# Proteins co-immunoprecipitated by an anti-MED13L antibody from Med13l knockout versus wild-type mouse brain

MED13L belongs to the kinase module of the Mediator complex, along with MED12 or MED12L, CDK8 or CDK19, and cyclin C. This module binds reversibly to core Mediator, the coactivator that links transcription factors to RNA polymerase II. Brain lysates from wild-type and Med13l-null mice were immunoprecipitated with an anti-MED13L antibody. Proteins that drop in the knockout pull-down are those that depend on MED13L to co-purify, and so are likely its partners.

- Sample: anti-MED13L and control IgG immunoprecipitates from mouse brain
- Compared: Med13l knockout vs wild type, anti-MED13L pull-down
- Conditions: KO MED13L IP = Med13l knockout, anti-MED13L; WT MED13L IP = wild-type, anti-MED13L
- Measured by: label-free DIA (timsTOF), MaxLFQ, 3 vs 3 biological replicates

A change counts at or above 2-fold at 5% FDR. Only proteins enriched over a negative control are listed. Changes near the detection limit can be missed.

Of 2762 proteins tested, none was higher and 22 lower in “KO MED13L IP” than in “WT MED13L IP”.

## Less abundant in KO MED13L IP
- Ccnc [31x, 2/2 agree, q=5e-05]
- Cdk8 [27x, 3/3 agree, q=4e-05]
- Med17 [11x, 3/3 agree, q=4e-05]
- Med6 [11x, 3/3 agree, q=5e-05]
- Med29 [10x, 3/3 agree, q=4e-05]
- Med18 [10x, 3/3 agree, q=4e-05]
- Med4 [10x, 3/3 agree, q=4e-05]
- Med31 [10x, 3/3 agree, q=0.0003]
- Med20 [9.8x, 3/3 agree, q=4e-05]
- Med14 [9.6x, 3/3 agree, q=5e-05]
- Med15 [9.3x, 3/3 agree, q=4e-05]
- Med22 [9x, 3/3 agree, q=0.0004]
- Med23 [8.6x, 3/3 agree, q=6e-05]
- Med19 [8.3x, 3/3 agree, q=6e-05]
- Med16 [8x, 3/3 agree, q=6e-05]
- Med24 [6.7x, 3/3 agree, q=0.0002]
- Med28 [4.4x, 3/3 agree, q=0.001]
- Fbxl19 [4.2x, 3/3 agree, q=0.0005]
- Med13l [3x, 3/3 agree, q=0.01]
- Jmjd6 [2.4x, 3/3 agree, q=0.02]

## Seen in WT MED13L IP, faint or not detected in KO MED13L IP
- Cdk19 [3/3 replicates]
- Med12l [3/3 replicates]

Cyclin C and CDK8 fall most steeply, and CDK19 and MED12L were not detected in the knockout pull-down, as expected for kinase-module partners that MED13L tethers. Subunits from the head, middle and tail of core Mediator, including MED14, MED15, MED16, MED17 and MED23, all fall by a similar 8- to 11-fold, which suggests they co-purify as one intact complex. MED13L itself drops only about 3-fold, so some of its remaining signal in the knockout is likely background or a residual fragment.